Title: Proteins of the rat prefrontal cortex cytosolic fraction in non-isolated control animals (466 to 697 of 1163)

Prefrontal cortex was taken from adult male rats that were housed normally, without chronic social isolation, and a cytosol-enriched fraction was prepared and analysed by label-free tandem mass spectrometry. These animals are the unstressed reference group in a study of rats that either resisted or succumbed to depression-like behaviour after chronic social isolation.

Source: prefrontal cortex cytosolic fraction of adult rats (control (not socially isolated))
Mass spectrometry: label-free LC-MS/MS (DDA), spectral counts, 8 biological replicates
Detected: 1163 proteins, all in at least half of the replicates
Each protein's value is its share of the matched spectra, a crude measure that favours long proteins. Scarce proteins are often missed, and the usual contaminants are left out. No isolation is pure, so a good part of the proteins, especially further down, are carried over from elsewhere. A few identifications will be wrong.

rank	symbol	abundance (%)	seen in
466	Cpq	0.064	8/8
467	Gnaq	0.063	8/8
468	Mapre1	0.063	8/8
469	Ddc	0.063	8/8
470	Lrpprc	0.063	8/8
471	Gmfb	0.063	8/8
472	Prkacb	0.063	8/8
473	Dclk1	0.063	8/8
474	Cul3	0.062	8/8
475	Mri1	0.062	8/8
476	Akr7a2	0.062	8/8
477	Uggt1	0.062	8/8
478	Cbs	0.062	8/8
479	Pnpo	0.062	8/8
480	Mapk3/Mapk6/Mapk4	0.062	8/8
481	Anp32a	0.062	8/8
482	Psma4	0.061	8/8
483	Sgta	0.061	8/8
484	Tpt1	0.061	8/8
485	A2m/A1i3/Mug1/…	0.061	8/8
486	Sirt2	0.061	8/8
487	Uso1	0.061	8/8
488	Cplx1	0.061	8/8
489	Hdgf	0.06	8/8
490	Nutf2	0.06	8/8
491	Cdc42/Rhoq	0.06	8/8
492	Fabp7	0.059	8/8
493	Gnai2	0.059	8/8
494	Vps29	0.059	8/8
495	Tagln2	0.059	8/8
496	App	0.059	8/8
497	Atcay	0.058	8/8
498	Them4	0.058	8/8
499	Dynll2	0.058	8/8
500	Naxd	0.058	8/8
501	Ddt	0.057	8/8
502	Lasp1	0.057	7/8
503	Psmb3	0.057	8/8
504	Pabpc1	0.057	8/8
505	Lypla2	0.057	8/8
506	Tubb5	0.057	8/8
507	Gaa	0.057	8/8
508	Hgs	0.057	8/8
509	Hmgb1	0.056	8/8
510	Psmb7	0.056	8/8
511	Nudt2	0.056	8/8
512	Apeh	0.055	8/8
513	Nudt3	0.055	8/8
514	Ppt1	0.055	8/8
515	Psmc3	0.055	8/8
516	Cryl1	0.055	8/8
517	Grpel1	0.055	8/8
518	Hmgcs1	0.054	8/8
519	Rnh1	0.054	8/8
520	Pdia4	0.054	8/8
521	Sgip1	0.054	8/8
522	Pdia6	0.054	8/8
523	Vcan	0.053	8/8
524	Gclc	0.053	8/8
525	Pgp	0.053	8/8
526	Mat2b	0.052	8/8
527	Fahd1	0.052	8/8
528	Tsfm	0.051	8/8
529	Gsta4	0.051	8/8
530	Tpm4	0.051	8/8
531	Ap2s1	0.051	8/8
532	Lhpp	0.051	8/8
533	Uqcrc1	0.051	8/8
534	Arf5	0.051	8/8
535	Rab5a	0.051	8/8
536	Gsr	0.051	8/8
537	Txn	0.05	8/8
538	Psmb2	0.05	8/8
539	Camk1	0.05	8/8
540	Rab3b	0.05	8/8
541	Tpm1	0.049	8/8
542	Myg1	0.049	8/8
543	Plaa	0.049	8/8
544	Thy1	0.049	8/8
545	Alad	0.049	7/8
546	Naxe	0.049	8/8
547	Pura	0.049	8/8
548	Vars1	0.048	8/8
549	Asl	0.048	8/8
550	Syt1/Syt2/Syt5	0.048	7/8
551	Dcps	0.048	8/8
552	Pcyt2	0.048	8/8
553	Akap5	0.048	8/8
554	Sh3gl1	0.048	8/8
555	Ndrg4	0.048	8/8
556	Nampt	0.048	8/8
557	Ptpn11	0.048	7/8
558	Gnl1	0.048	8/8
559	Lztfl1	0.047	8/8
560	Uba3	0.047	8/8
561	Ppm1f	0.047	8/8
562	Twf1	0.047	8/8
563	Rilpl1/Rilpl2	0.047	8/8
564	Dlg1	0.046	8/8
565	Septin9	0.046	8/8
566	Pip4k2b	0.046	8/8
567	Eif4h	0.046	8/8
568	Acp1	0.046	8/8
569	Spr	0.046	8/8
570	Tbca	0.046	8/8
571	Gmps	0.046	8/8
572	Uba5	0.046	8/8
573	Pepd	0.046	8/8
574	Cltb	0.046	8/8
575	Thtpa	0.045	8/8
576	Dlat	0.045	8/8
577	Rap1b	0.045	8/8
578	Itih3	0.045	8/8
579	Tuba4a	0.045	8/8
580	Necab1	0.045	8/8
581	Psme1	0.045	8/8
582	Rbbp9	0.045	8/8
583	Adprh	0.044	8/8
584	Mecr	0.044	8/8
585	Hnrnph2	0.044	8/8
586	Ndufs1	0.044	8/8
587	Gsk3a	0.044	8/8
588	Kyat1	0.043	8/8
589	Cacna2d1/Cacna2d2	0.043	8/8
590	Ncl	0.043	7/8
591	Dlst	0.043	8/8
592	Sugt1	0.043	8/8
593	Prkar1a	0.042	8/8
594	Pip5k1c	0.042	8/8
595	Purb	0.042	8/8
596	Mbp	0.042	8/8
597	Fbxl16	0.042	8/8
598	Cttn	0.042	8/8
599	Serpina1	0.042	8/8
600	Tmod2/Tmod1	0.042	8/8
601	Pdk1	0.042	8/8
602	Eci2	0.041	8/8
603	Nap1l1	0.041	8/8
604	Hnrnpd	0.041	8/8
605	Pcsk1n	0.041	7/8
606	Clic6/Clic4	0.041	8/8
607	Oscp1	0.041	8/8
608	Psma3	0.041	8/8
609	Pdk2	0.041	8/8
610	Acsbg2/Acsbg1	0.04	8/8
611	Crkl	0.04	8/8
612	Usp7	0.04	8/8
613	Fdxr	0.04	8/8
614	Hras	0.04	8/8
615	Hnrnpa3	0.04	8/8
616	Rala	0.04	8/8
617	Selenbp1	0.039	8/8
618	Psmb6	0.039	8/8
619	Cygb	0.039	8/8
620	Tollip	0.039	8/8
621	Ogt	0.039	8/8
622	Psmc1	0.039	8/8
623	Lsamp	0.039	8/8
624	Psmd1	0.039	8/8
625	Epdr1	0.039	8/8
626	Pld3	0.039	8/8
627	Fis1	0.039	8/8
628	Ptges3	0.039	8/8
629	Fhit	0.039	8/8
630	Rock2/Rock1	0.039	8/8
631	Nadk2	0.039	8/8
632	Lgals1	0.038	8/8
633	Gps1	0.038	8/8
634	Eif5	0.038	8/8
635	Eci1	0.038	8/8
636	Mat1a/Mat2a	0.038	8/8
637	Opcml	0.038	7/8
638	Mapk10	0.038	8/8
639	Nptx1	0.038	8/8
640	Picalm	0.037	8/8
641	Psmc5	0.037	7/8
642	Snap25	0.037	7/8
643	Wbp2	0.037	8/8
644	Scpep1	0.037	8/8
645	Arl1	0.037	8/8
646	Cstb	0.037	8/8
647	Enpp5	0.037	8/8
648	Adissp	0.036	8/8
649	S100a1	0.036	8/8
650	Gpt	0.036	8/8
651	Tuba1b	0.036	8/8
652	Nudt9	0.036	8/8
653	Nucb2	0.036	8/8
654	Arpc5l	0.036	8/8
655	Ech1	0.036	8/8
656	Rgs7	0.036	8/8
657	Sh3gl3	0.035	8/8
658	Pde1b	0.035	7/8
659	Tpd52l2	0.035	8/8
660	Pfdn2	0.035	8/8
661	Psmc4	0.035	7/8
662	Gpx1	0.035	8/8
663	Cdk5	0.035	8/8
664	Arcn1	0.034	8/8
665	Gripap1	0.034	7/8
666	Set	0.034	8/8
667	Csnk2b	0.034	8/8
668	Ndufv2	0.034	8/8
669	Puf60	0.034	8/8
670	Ube2z	0.033	8/8
671	Sult4a1	0.033	8/8
672	Capza1	0.033	8/8
673	Nqo1	0.033	8/8
674	Psmc2	0.033	8/8
675	Nptxr	0.033	8/8
676	Psmd13	0.033	7/8
677	Cadm4	0.033	8/8
678	Cnn3	0.032	8/8
679	Gss	0.032	8/8
680	C3	0.032	6/8
681	Aip	0.032	8/8
682	Ntm	0.032	8/8
683	Ak3	0.032	8/8
684	Celf2	0.032	8/8
685	Cst3	0.032	8/8
686	Rab1A	0.032	8/8
687	P11517	0.031	8/8
688	Arf4	0.031	8/8
689	Arfgap1	0.031	8/8
690	Ide	0.031	8/8
691	Gstt2	0.031	8/8
692	Glrx3	0.031	7/8
693	Aldh1l1	0.031	8/8
694	Rexo2	0.031	8/8
695	Elob	0.031	8/8
696	Psmd11	0.031	8/8
697	Eef1d	0.031	8/8